## Proteins released into culture medium by human leukocyte- and platelet-rich fibrin membranes (rows 1–299 of 898)

Leukocyte- and platelet-rich fibrin (L-PRF) is made by spinning freshly drawn whole blood in glass tubes without anticoagulant. The fibrin clot that forms traps platelets and white cells, and it is pressed into a membrane that is used clinically to support wound, periodontal and bone healing. Here the membranes were first soaked and washed to remove loose plasma proteins and dead cells, then kept in serum-free DMEM for 72 hours. The medium was collected, cleared of debris and concentrated on a 3 kDa filter before analysis.

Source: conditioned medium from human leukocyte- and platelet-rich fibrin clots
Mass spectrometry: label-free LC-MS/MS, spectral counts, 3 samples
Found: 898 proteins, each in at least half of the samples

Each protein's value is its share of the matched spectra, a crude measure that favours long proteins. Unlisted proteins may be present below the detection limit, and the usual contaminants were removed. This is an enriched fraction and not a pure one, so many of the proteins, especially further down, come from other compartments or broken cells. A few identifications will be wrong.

ALB Albumin [P02768]	10%, usual location: secreted
FGG Fibrinogen gamma chain [P02679]	8.8%, usual location: secreted
FGB Fibrinogen beta chain [P02675]	7.3%, usual location: secreted
FGA Fibrinogen alpha chain [P02671]	2.9%, usual location: secreted
C3 Complement C3 [P01024]	2.4%, usual location: secreted and cell surface
A2M Alpha-2-macroglobulin [P01023]	2.3%, usual location: secreted
TF Serotransferrin [P02787]	1.8%, usual location: secreted
FLNA Filamin-A [P21333]	1.8%, usual location: cytoplasm and cell cortex
APOB Apolipoprotein B-100 [P04114]	1.6%, usual location: cytoplasm and secreted
THBS1 Thrombospondin-1 [P07996]	1.5%, usual location: secreted and cell surface
FN1 Fibronectin [P02751]	1.5%, usual location: secreted and extracellular space
MYH9 Myosin-9 [P35579]	1.2%, usual location: cytoplasm and cytoskeleton
IGHG3 Immunoglobulin heavy constant gamma 3 [P01860]	1.1%, usual location: secreted and cell membrane
TLN1 Talin-1 [Q9Y490]	0.98%, usual location: cell projection and ruffle membrane
HBB Hemoglobin subunit beta [P68871]	0.96%
HBA1 Hemoglobin subunit alpha [P69905]	0.86%
ACTN1 Alpha-actinin-1 [P12814]	0.86%, usual location: cytoplasm and cytoskeleton
IGHM Immunoglobulin heavy constant mu [P01871]	0.85%, usual location: secreted and cell membrane
VWF von Willebrand factor [P04275]	0.83%, usual location: secreted and extracellular space
CFH Complement factor H [P08603]	0.67%, usual location: secreted
HP Haptoglobin [P00738]	0.67%, usual location: secreted
APOA1 Apolipoprotein A-I [P02647]	0.66%, usual location: secreted
PLG Plasminogen [P00747]	0.62%, usual location: secreted
C4B Complement C4-B [P0C0L5]	0.62%, usual location: secreted and synapse
P0DOX5 Immunoglobulin gamma-1 heavy chain	0.54%, usual location: secreted and cell membrane
CP Ceruloplasmin [P00450]	0.53%, usual location: secreted
VCL Vinculin [P18206]	0.51%, usual location: cell membrane and cell junction
IGHG2 Immunoglobulin heavy constant gamma 2 [P01859]	0.51%, usual location: secreted and cell membrane
HPX Hemopexin [P02790]	0.5%, usual location: secreted
IGHA1 Immunoglobulin heavy constant alpha 1 [P01876]	0.47%, usual location: secreted and cell membrane
SERPINA1 Alpha-1-antitrypsin [P01009]	0.46%, usual location: secreted and endoplasmic reticulum
ACTB Actin, cytoplasmic 1 [P60709]	0.41%, usual location: cytoplasm and cytoskeleton
PFN1 Profilin-1 [P07737]	0.41%, usual location: cytoplasm and cytoskeleton
LCP1 Plastin-2 [P13796]	0.41%, usual location: cytoplasm and cytoskeleton
GC Vitamin D-binding protein [P02774]	0.35%, usual location: secreted
P0DOX7 Immunoglobulin kappa light chain	0.34%, usual location: secreted and cell membrane
TKT Transketolase [P29401]	0.34%
C5 Complement C5 [P01031]	0.31%, usual location: secreted and target cell membrane
LTBP1 Latent-transforming growth factor beta-binding protein 1 [Q14766]	0.31%, usual location: secreted and extracellular space
ITIH4 Inter-alpha-trypsin inhibitor heavy chain H4 [Q14624]	0.3%, usual location: secreted
MMRN1 Multimerin-1 [Q13201]	0.29%, usual location: secreted
GSN Gelsolin [P06396]	0.29%, usual location: cytoplasm and cytoskeleton
TPM4 Tropomyosin alpha-4 chain [P67936]	0.27%, usual location: cytoplasm and cytoskeleton
SERPINF2 Alpha-2-antiplasmin [P08697]	0.27%, usual location: secreted
SPARC SPARC [P09486]	0.26%, usual location: secreted and extracellular space
TPI1 Triosephosphate isomerase [P60174]	0.26%, usual location: cytoplasm
CAP1 Adenylyl cyclase-associated protein 1 [Q01518]	0.26%, usual location: cell membrane
ACTN4 Alpha-actinin-4 [O43707]	0.24%, usual location: nucleus and cytoplasm
TMSB4X Thymosin beta-4 [P62328]	0.24%, usual location: cytoplasm and cytoskeleton
GPI Glucose-6-phosphate isomerase [P06744]	0.24%, usual location: cytoplasm and secreted
CFB Complement factor B [P00751]	0.23%, usual location: secreted and cell surface
C4BPA C4b-binding protein alpha chain [P04003]	0.22%, usual location: secreted
P0DOX8 Immunoglobulin lambda-1 light chain	0.22%, usual location: secreted and cell membrane
IGHG4 Immunoglobulin heavy constant gamma 4 [P01861]	0.22%, usual location: secreted and cell membrane
LDHA L-lactate dehydrogenase A chain [P00338]	0.22%, usual location: cytoplasm
RSU1 Ras suppressor protein 1 [Q15404]	0.22%
ENO1 Alpha-enolase [P06733]	0.22%, usual location: cytoplasm and cell membrane
F13A1 Coagulation factor XIII A chain [P00488]	0.22%, usual location: cytoplasm and secreted
ARHGDIB Rho GDP-dissociation inhibitor 2 [P52566]	0.21%, usual location: cytoplasm and cytosol
ITIH1 Inter-alpha-trypsin inhibitor heavy chain H1 [P19827]	0.21%, usual location: secreted
F2 Prothrombin [P00734]	0.21%, usual location: secreted and extracellular space
SPTBN1 Spectrin beta chain, non-erythrocytic 1 [Q01082]	0.21%, usual location: cytoplasm and cytoskeleton
MMP9 Matrix metalloproteinase-9 [P14780]	0.21%, usual location: secreted and extracellular space
CALR Calreticulin [P27797]	0.2%, usual location: endoplasmic reticulum and cytoplasm
LCN2 Neutrophil gelatinase-associated lipocalin [P80188]	0.2%, usual location: secreted and cytoplasmic granule lumen
PPIB Peptidyl-prolyl cis-trans isomerase B [P23284]	0.2%, usual location: virion and endoplasmic reticulum
HRG Histidine-rich glycoprotein [P04196]	0.2%, usual location: secreted
CAT Catalase [P04040]	0.2%, usual location: peroxisome
KNG1 Kininogen-1 [P01042]	0.19%, usual location: secreted and extracellular space
TAGLN2 Transgelin-2 [P37802]	0.19%
SPTAN1 Spectrin alpha chain, non-erythrocytic 1 [Q13813]	0.19%, usual location: cytoplasm and cytoskeleton
VIM Vimentin [P08670]	0.19%, usual location: cytoplasm and cytoskeleton
MSN Moesin [P26038]	0.19%, usual location: cell membrane and cytoplasm
LTF Lactotransferrin [P02788]	0.18%, usual location: secreted and cytoplasmic granule
APOH Beta-2-glycoprotein 1 [P02749]	0.18%, usual location: secreted
LTA4H Leukotriene A-4 hydrolase [P09960]	0.18%, usual location: cytoplasm
COL6A3 Collagen alpha-3(VI) chain [P12111]	0.18%, usual location: secreted and extracellular space
SELP P-selectin [P16109]	0.18%, usual location: cell membrane
C1S Complement C1s subcomponent [P09871]	0.18%, usual location: secreted and cell surface
ORM1 Alpha-1-acid glycoprotein 1 [P02763]	0.17%, usual location: secreted
NID1 Nidogen-1 [P14543]	0.17%, usual location: secreted and extracellular space
ECM1 Extracellular matrix protein 1 [Q16610]	0.17%, usual location: secreted and extracellular space
C1R Complement C1r subcomponent [P00736]	0.17%, usual location: secreted and cell surface
YWHAZ 14-3-3 protein zeta/delta [P63104]	0.17%, usual location: cytoplasm and melanosome
CA2 Carbonic anhydrase 2 [P00918]	0.17%, usual location: cytoplasm and cell membrane
ALDOA Fructose-bisphosphate aldolase A [P04075]	0.17%, usual location: cytoplasm and myofibril
MPO Myeloperoxidase [P05164]	0.16%, usual location: lysosome
ITIH2 Inter-alpha-trypsin inhibitor heavy chain H2 [P19823]	0.16%, usual location: secreted
ITGB3 Integrin beta-3 [P05106]	0.16%, usual location: cell membrane and cell projection
GDI2 Rab GDP dissociation inhibitor beta [P50395]	0.16%, usual location: cytoplasm and membrane
PKM Pyruvate kinase PKM [P14618]	0.16%, usual location: cytoplasm and nucleus
TGFBI Transforming growth factor-beta-induced protein ig-h3 [Q15582]	0.16%, usual location: secreted and extracellular space
CA1 Carbonic anhydrase 1 [P00915]	0.16%, usual location: cytoplasm
F5 Coagulation factor V [P12259]	0.15%, usual location: secreted
ITGA2B Integrin alpha-IIb [P08514]	0.15%, usual location: membrane
AHSG Alpha-2-HS-glycoprotein [P02765]	0.15%, usual location: secreted
BIN2 Bridging integrator 2 [Q9UBW5]	0.15%, usual location: cytoplasm and cell projection
PPBP Platelet basic protein [P02775]	0.15%, usual location: secreted
PROS1 Vitamin K-dependent protein S [P07225]	0.14%, usual location: secreted
APOA4 Apolipoprotein A-IV [P06727]	0.14%, usual location: secreted
A1BG Alpha-1B-glycoprotein [P04217]	0.14%, usual location: secreted
GP1BA Platelet glycoprotein Ib alpha chain [P07359]	0.14%, usual location: membrane
AZGP1 Zinc-alpha-2-glycoprotein [P25311]	0.14%, usual location: secreted
HSPA8 Heat shock cognate 71 kDa protein [P11142]	0.14%, usual location: cytoplasm and melanosome
PLEC Plectin [Q15149]	0.14%, usual location: cytoplasm and cytoskeleton
HSPA5 Endoplasmic reticulum chaperone BiP [P11021]	0.14%, usual location: endoplasmic reticulum and melanosome
PLEK Pleckstrin [P08567]	0.14%
P4HB Protein disulfide-isomerase [P07237]	0.14%, usual location: endoplasmic reticulum and melanosome
LDHB L-lactate dehydrogenase B chain [P07195]	0.14%, usual location: cytoplasm and mitochondrion
C6 Complement component C6 [P13671]	0.14%, usual location: secreted and target cell membrane
TGFB1 Transforming growth factor beta-1 proprotein [P01137]	0.13%, usual location: secreted and extracellular space
AFM Afamin [P43652]	0.13%, usual location: secreted
COL6A1 Collagen alpha-1(VI) chain [P12109]	0.13%, usual location: secreted and extracellular space
FBLN1 Fibulin-1 [P23142]	0.13%, usual location: secreted and extracellular space
PDIA3 Protein disulfide-isomerase A3 [P30101]	0.13%, usual location: endoplasmic reticulum and melanosome
GAPDH Glyceraldehyde-3-phosphate dehydrogenase [P04406]	0.13%, usual location: cytoplasm and cytosol
SERPING1 Plasma protease C1 inhibitor [P05155]	0.13%, usual location: secreted
IGLC2 Immunoglobulin lambda constant 2 [P0DOY2]	0.13%, usual location: secreted and cell membrane
PGAM1 Phosphoglycerate mutase 1 [P18669]	0.12%
PGK1 Phosphoglycerate kinase 1 [P00558]	0.12%, usual location: cytoplasm and cytosol
SERPINC1 Antithrombin-III [P01008]	0.12%, usual location: secreted and extracellular space
PYGL Glycogen phosphorylase, liver form [P06737]	0.12%, usual location: cytoplasm and cytosol
AGT Angiotensinogen [P01019]	0.11%, usual location: secreted
AMBP Protein AMBP [P02760]	0.11%, usual location: secreted and endoplasmic reticulum
PDIA6 Protein disulfide-isomerase A6 [Q15084]	0.11%, usual location: endoplasmic reticulum and cell membrane
CPN2 Carboxypeptidase N subunit 2 [P22792]	0.11%, usual location: secreted
KLKB1 Plasma kallikrein [P03952]	0.11%, usual location: secreted
APOE Apolipoprotein E [P02649]	0.11%, usual location: secreted and extracellular space
F13B Coagulation factor XIII B chain [P05160]	0.11%, usual location: secreted
COTL1 Coactosin-like protein [Q14019]	0.11%, usual location: cytoplasm and cytoskeleton
GP5 Platelet glycoprotein V [P40197]	0.11%, usual location: membrane
HSP90AA1 Heat shock protein HSP 90-alpha [P07900]	0.11%, usual location: nucleus and cytoplasm
HBD Hemoglobin subunit delta [P02042]	0.11%
FGL1 Fibrinogen-like protein 1 [Q08830]	0.11%, usual location: secreted
SERPIND1 Heparin cofactor 2 [P05546]	0.11%
PDLIM1 PDZ and LIM domain protein 1 [O00151]	0.11%, usual location: cytoplasm and cytoskeleton
PRDX1 Peroxiredoxin-1 [Q06830]	0.11%, usual location: cytoplasm and melanosome
WDR1 WD repeat-containing protein 1 [O75083]	0.11%, usual location: cytoplasm and cytoskeleton
ARHGDIA Rho GDP-dissociation inhibitor 1 [P52565]	0.11%, usual location: cytoplasm
CD5L CD5 antigen-like [O43866]	0.11%, usual location: secreted and cytoplasm
EMILIN1 EMILIN-1 [Q9Y6C2]	0.1%, usual location: secreted and extracellular space
SOD1 Superoxide dismutase [Cu-Zn] [P00441]	0.1%, usual location: cytoplasm and nucleus
CLU Clusterin [P10909]	0.1%, usual location: secreted and cytoplasm
VTN Vitronectin [P04004]	0.1%, usual location: secreted and extracellular space
CALM1 Calmodulin-1 [P0DP23]	0.1%, usual location: cytoplasm and cytoskeleton
PRDX6 Peroxiredoxin-6 [P30041]	0.1%, usual location: cytoplasm and lysosome
PF4 Platelet factor 4 [P02776]	0.1%, usual location: secreted
DBI Acyl-CoA-binding protein [P07108]	0.099%, usual location: endoplasmic reticulum and Golgi
TXN Thioredoxin [P10599]	0.097%, usual location: nucleus and cytoplasm
CAPN1 Calpain-1 catalytic subunit [P07384]	0.097%, usual location: cytoplasm and cell membrane
GLOD4 Glyoxalase domain-containing protein 4 [Q9HC38]	0.097%, usual location: mitochondrion
MANF Mesencephalic astrocyte-derived neurotrophic factor [P55145]	0.096%, usual location: secreted and endoplasmic reticulum
PNP Purine nucleoside phosphorylase [P00491]	0.096%, usual location: cytoplasm
ACTA1 Actin, alpha skeletal muscle [P68133]	0.095%, usual location: cytoplasm and cytoskeleton
P0DOX2 Immunoglobulin alpha-2 heavy chain	0.095%, usual location: secreted and cell membrane
S100A8 Protein S100-A8 [P05109]	0.094%, usual location: secreted and cytoplasm
HSP90B1 Endoplasmin [P14625]	0.094%, usual location: endoplasmic reticulum and sarcoplasmic reticulum lumen
EHD3 EH domain-containing protein 3 [Q9NZN3]	0.094%, usual location: recycling endosome membrane and cell membrane
APOA2 Apolipoprotein A-II [P02652]	0.094%, usual location: secreted
C8B Complement component C8 beta chain [P07358]	0.093%, usual location: secreted and target cell membrane
IQGAP1 Ras GTPase-activating-like protein IQGAP1 [P46940]	0.092%, usual location: cell membrane and nucleus
MMP2 72 kDa type IV collagenase [P08253]	0.092%, usual location: secreted and extracellular space
ENDOD1 Endonuclease domain-containing 1 protein [O94919]	0.092%, usual location: secreted
PPIA Peptidyl-prolyl cis-trans isomerase A [P62937]	0.092%, usual location: cytoplasm and secreted
MYL6 Myosin light polypeptide 6 [P60660]	0.092%
GSTO1 Glutathione S-transferase omega-1 [P78417]	0.091%, usual location: cytoplasm and cytosol
LMNB1 Lamin-B1 [P20700]	0.091%, usual location: nucleus
SERPINB1 Leukocyte elastase inhibitor [P30740]	0.091%, usual location: secreted and cytoplasm
CFI Complement factor I [P05156]	0.091%, usual location: secreted and extracellular space
VASP Vasodilator-stimulated phosphoprotein [P50552]	0.09%, usual location: cytoplasm and cytoskeleton
PGM2 Phosphopentomutase [Q96G03]	0.088%, usual location: cytoplasm and cytosol
PRDX2 Peroxiredoxin-2 [P32119]	0.088%, usual location: cytoplasm
S100A9 Protein S100-A9 [P06702]	0.088%, usual location: secreted and cytoplasm
ELANE Neutrophil elastase [P08246]	0.087%, usual location: cytoplasmic vesicle and phagosome
ORM2 Alpha-1-acid glycoprotein 2 [P19652]	0.087%, usual location: secreted
SERPINF1 Pigment epithelium-derived factor [P36955]	0.087%, usual location: secreted and melanosome
H2BC5 Histone H2B type 1-D [P58876]	0.087%, usual location: nucleus and chromosome
PARK7 Parkinson disease protein 7 [Q99497]	0.086%, usual location: cell membrane and cytoplasm
H4C1 Histone H4 [P62805]	0.085%, usual location: nucleus and chromosome
SH3BGRL Adapter SH3BGRL [O75368]	0.085%, usual location: cytoplasm and cytosol
BGN Biglycan [P21810]	0.085%, usual location: secreted and extracellular space
EFEMP1 EGF-containing fibulin-like extracellular matrix protein 1 [Q12805]	0.084%, usual location: secreted and extracellular space
RAP1B Ras-related protein Rap-1b [P61224]	0.084%, usual location: cell membrane and cytoplasm
PKHD1L1 Fibrocystin-L [Q86WI1]	0.082%, usual location: membrane and cell projection
S100A12 Protein S100-A12 [P80511]	0.082%, usual location: secreted and cytoplasm
C7 Complement component C7 [P10643]	0.081%, usual location: secreted and target cell membrane
PEBP1 Phosphatidylethanolamine-binding protein 1 [P30086]	0.081%, usual location: cytoplasm
CFL1 Cofilin-1 [P23528]	0.081%, usual location: nucleus and cytoplasm
ZYX Zyxin [Q15942]	0.081%, usual location: cytoplasm and cytoskeleton
HPR Haptoglobin-related protein [P00739]	0.081%, usual location: secreted
MLEC Malectin [Q14165]	0.081%, usual location: endoplasmic reticulum
MYL12A Myosin regulatory light chain 12A [P19105]	0.081%
CNN2 Calponin-2 [Q99439]	0.08%
HSPA1A Heat shock 70 kDa protein 1A [P0DMV8]	0.079%, usual location: cytoplasm and nucleus
PON1 Serum paraoxonase/arylesterase 1 [P27169]	0.078%, usual location: secreted and extracellular space
ACTR3 Actin-related protein 3 [P61158]	0.078%, usual location: cytoplasm and cytoskeleton
LIMS1 LIM and senescent cell antigen-like-containing domain protein 1 [P48059]	0.077%, usual location: cell junction and focal adhesion
TXNDC5 Thioredoxin domain-containing protein 5 [Q8NBS9]	0.077%, usual location: endoplasmic reticulum
CAPZA1 F-actin-capping protein subunit alpha-1 [P52907]	0.076%, usual location: cytoplasm and cytoskeleton
B2M Beta-2-microglobulin [P61769]	0.076%, usual location: secreted and cell surface
COL1A1 Collagen alpha-1(I) chain [P02452]	0.076%, usual location: secreted and extracellular space
FERMT3 Fermitin family homolog 3 [Q86UX7]	0.076%, usual location: cell projection and podosome
C9 Complement component C9 [P02748]	0.075%, usual location: secreted and target cell membrane
TTR Transthyretin [P02766]	0.075%, usual location: secreted and cytoplasm
NAMPT Nicotinamide phosphoribosyltransferase [P43490]	0.075%, usual location: nucleus and cytoplasm
ATRN Attractin [O75882]	0.075%, usual location: cell membrane and secreted
VCP Transitional endoplasmic reticulum ATPase [P55072]	0.074%, usual location: cytoplasm and cytosol
C8A Complement component C8 alpha chain [P07357]	0.074%, usual location: secreted and target cell membrane
TALDO1 Transaldolase [P37837]	0.073%, usual location: nucleus and cytoplasm
EPS15 Epidermal growth factor receptor substrate 15 [P42566]	0.072%, usual location: cytoplasm and cell membrane
P0DOX3 Immunoglobulin delta heavy chain	0.071%, usual location: secreted and cell membrane
CORO1C Coronin-1C [Q9ULV4]	0.071%, usual location: cell membrane and cell projection
YWHAB 14-3-3 protein beta/alpha [P31946]	0.071%, usual location: cytoplasm and melanosome
AP2B1 AP-2 complex subunit beta [P63010]	0.071%, usual location: cell membrane and membrane
PGLYRP2 N-acetylmuramoyl-L-alanine amidase [Q96PD5]	0.071%, usual location: secreted and membrane
PGD 6-phosphogluconate dehydrogenase, decarboxylating [P52209]	0.07%, usual location: cytoplasm
RBP4 Retinol-binding protein 4 [P02753]	0.07%, usual location: secreted
PARVB Beta-parvin [Q9HBI1]	0.07%, usual location: cell junction and focal adhesion
APOD Apolipoprotein D [P05090]	0.07%, usual location: secreted
ANXA1 Annexin A1 [P04083]	0.069%, usual location: nucleus and cytoplasm
UBE2L3 Ubiquitin-conjugating enzyme E2 L3 [P68036]	0.069%, usual location: nucleus and cytoplasm
SH3BGRL3 SH3 domain-binding glutamic acid-rich-like protein 3 [Q9H299]	0.069%, usual location: cytoplasm and cytosol
CAPZB F-actin-capping protein subunit beta [P47756]	0.069%, usual location: cytoplasm and cytoskeleton
GRB2 Growth factor receptor-bound protein 2 [P62993]	0.068%, usual location: nucleus and cytoplasm
CFHR1 Complement factor H-related protein 1 [Q03591]	0.068%, usual location: secreted
SPTB Spectrin beta chain, erythrocytic [P11277]	0.067%, usual location: cytoplasm and cytoskeleton
ITIH3 Inter-alpha-trypsin inhibitor heavy chain H3 [Q06033]	0.067%, usual location: secreted
JCHAIN Immunoglobulin J chain [P01591]	0.067%, usual location: secreted
S100A11 Protein S100-A11 [P31949]	0.066%, usual location: cytoplasm and nucleus
CORO1A Coronin-1A [P31146]	0.066%, usual location: cytoplasm and cytoskeleton
IGFALS Insulin-like growth factor-binding protein complex acid labile subunit [P35858]	0.066%, usual location: secreted and extracellular space
RAD23B UV excision repair protein RAD23 homolog B [P54727]	0.066%, usual location: nucleus and cytoplasm
S100A4 Protein S100-A4 [P26447]	0.065%, usual location: secreted and nucleus
C2 Complement C2 [P06681]	0.065%, usual location: secreted and cell surface
ARPC2 Actin-related protein 2/3 complex subunit 2 [O15144]	0.065%, usual location: cytoplasm and cytoskeleton
LRG1 Leucine-rich alpha-2-glycoprotein [P02750]	0.065%, usual location: secreted
VCAN Versican core protein [P13611]	0.065%, usual location: secreted and extracellular space
YWHAE 14-3-3 protein epsilon [P62258]	0.065%, usual location: nucleus and cytoplasm
MDH1 Malate dehydrogenase, cytoplasmic [P40925]	0.064%, usual location: cytoplasm and cytosol
FKBP1A Peptidyl-prolyl cis-trans isomerase FKBP1A [P62942]	0.064%, usual location: cytoplasm and cytosol
CAPG Macrophage-capping protein [P40121]	0.063%, usual location: nucleus and cytoplasm
ANP32A Acidic leucine-rich nuclear phosphoprotein 32 family member A [P39687]	0.063%, usual location: nucleus and cytoplasm
PPIF Peptidyl-prolyl cis-trans isomerase F, mitochondrial [P30405]	0.063%, usual location: mitochondrion
PSAP Prosaposin [P07602]	0.063%, usual location: lysosome and secreted
MASP1 Mannan-binding lectin serine protease 1 [P48740]	0.063%, usual location: secreted
RAB11B Ras-related protein Rab-11B [Q15907]	0.062%, usual location: recycling endosome membrane and cytoplasmic vesicle
MST1 Hepatocyte growth factor-like protein [P26927]	0.061%, usual location: secreted
SKAP2 Src kinase-associated phosphoprotein 2 [O75563]	0.061%, usual location: cytoplasm
TPM2 Tropomyosin beta chain [P07951]	0.061%, usual location: cytoplasm and cytoskeleton
GSTP1 Glutathione S-transferase P [P09211]	0.061%, usual location: cytoplasm and mitochondrion
ARG1 Arginase-1 [P05089]	0.061%, usual location: cytoplasm and cytoplasmic granule
EEF1G Elongation factor 1-gamma [P26641]	0.06%
CALD1 Caldesmon [Q05682]	0.06%, usual location: cytoplasm and cytoskeleton
COL12A1 Collagen alpha-1(XII) chain [Q99715]	0.06%, usual location: secreted and extracellular space
CSRP1 Cysteine and glycine-rich protein 1 [P21291]	0.06%, usual location: nucleus
CRKL Crk-like protein [P46109]	0.06%
AK2 Adenylate kinase 2, mitochondrial [P54819]	0.06%, usual location: mitochondrion
ADAM10 Disintegrin and metalloproteinase domain-containing protein 10 [O14672]	0.059%, usual location: cell membrane and Golgi
TWF2 Twinfilin-2 [Q6IBS0]	0.059%, usual location: cytoplasm and cytoskeleton
MAPRE1 Microtubule-associated protein RP/EB family member 1 [Q15691]	0.058%, usual location: cytoplasm and cytoskeleton
CYRIB CYFIP-related Rac1 interactor B [Q9NUQ9]	0.058%, usual location: membrane and mitochondrion
PTPA Serine/threonine-protein phosphatase 2A activator [Q15257]	0.057%, usual location: cytoplasm and nucleus
C1QB Complement C1q subcomponent subunit B [P02746]	0.057%, usual location: secreted and cell surface
COL6A2 Collagen alpha-2(VI) chain [P12110]	0.057%, usual location: secreted and extracellular space
CALU Calumenin [O43852]	0.056%, usual location: endoplasmic reticulum and Golgi
EPS15L1 Epidermal growth factor receptor substrate 15-like 1 [Q9UBC2]	0.056%, usual location: cell membrane and nucleus
PGLS 6-phosphogluconolactonase [O95336]	0.055%, usual location: cytoplasm
UBA52 Ubiquitin-ribosomal protein eL40 fusion protein [P62987]	0.055%, usual location: cytoplasm and nucleus
ITGB1 Integrin beta-1 [P05556]	0.055%, usual location: cell membrane and cell projection
IGHV3-23 Immunoglobulin heavy variable 3-23 [P01764]	0.055%, usual location: secreted and cell membrane
FCGBP IgGFc-binding protein [Q9Y6R7]	0.055%, usual location: secreted
TIMP1 Metalloproteinase inhibitor 1 [P01033]	0.055%, usual location: secreted
PSMA4 Proteasome subunit alpha type-4 [P25789]	0.055%, usual location: cytoplasm and nucleus
PRKCSH Glucosidase 2 subunit beta [P14314]	0.054%, usual location: endoplasmic reticulum
SH3BGRL2 SH3 domain-binding glutamic acid-rich-like protein 2 [Q9UJC5]	0.054%, usual location: nucleus
PSMA1 Proteasome subunit alpha type-1 [P25786]	0.054%, usual location: cytoplasm and nucleus
TMOD3 Tropomodulin-3 [Q9NYL9]	0.054%, usual location: cytoplasm and cytoskeleton
TPM3 Tropomyosin alpha-3 chain [P06753]	0.054%, usual location: cytoplasm and cytoskeleton
FABP5 Fatty acid-binding protein 5 [Q01469]	0.053%, usual location: cytoplasm and nucleus
PRG4 Proteoglycan 4 [Q92954]	0.053%, usual location: secreted
H3C1 Histone H3.1 [P68431]	0.053%, usual location: nucleus and chromosome
UNC13D Protein unc-13 homolog D [Q70J99]	0.052%, usual location: cytoplasm and membrane
APOC1 Apolipoprotein C-I [P02654]	0.052%, usual location: secreted
COL5A1 Collagen alpha-1(V) chain [P20908]	0.052%, usual location: secreted and extracellular space
PECAM1 Platelet endothelial cell adhesion molecule [P16284]	0.052%, usual location: cell membrane and membrane raft
GSR Glutathione reductase, mitochondrial [P00390]	0.052%, usual location: mitochondrion and cytoplasm
F11 Coagulation factor XI [P03951]	0.051%, usual location: secreted
MMP8 Neutrophil collagenase [P22894]	0.051%, usual location: cytoplasmic granule and secreted
SERPINB10 Serpin B10 [P48595]	0.051%, usual location: nucleus and cytoplasm
HEBP2 Heme-binding protein 2 [Q9Y5Z4]	0.051%, usual location: cytoplasm and mitochondrion
SERPINA3 Alpha-1-antichymotrypsin [P01011]	0.051%, usual location: secreted
EHD1 EH domain-containing protein 1 [Q9H4M9]	0.051%, usual location: recycling endosome membrane and early endosome membrane
STIP1 Stress-induced-phosphoprotein 1 [P31948]	0.051%, usual location: cytoplasm and nucleus
C8G Complement component C8 gamma chain [P07360]	0.05%, usual location: secreted and target cell membrane
AP1B1 AP-1 complex subunit beta-1 [Q10567]	0.05%, usual location: Golgi and cytoplasmic vesicle
APOM Apolipoprotein M [O95445]	0.05%, usual location: secreted
ABRACL Costars family protein ABRACL [Q9P1F3]	0.05%
SERPINA7 Thyroxine-binding globulin [P05543]	0.05%, usual location: secreted
CSTB Cystatin-B [P04080]	0.049%, usual location: cytoplasm and nucleus

Plasma proteins such as albumin, the three fibrinogen chains, complement C3, alpha-2-macroglobulin and immunoglobulins lead the list despite the washing, reflecting the fibrin matrix and the plasma it retains. Platelet proteins are also prominent, including thrombospondin-1, von Willebrand factor, multimerin-1, talin-1, filamin-A and myosin-9, as expected for material released from activated platelets. Hemoglobin chains point to red blood cells trapped in the clot.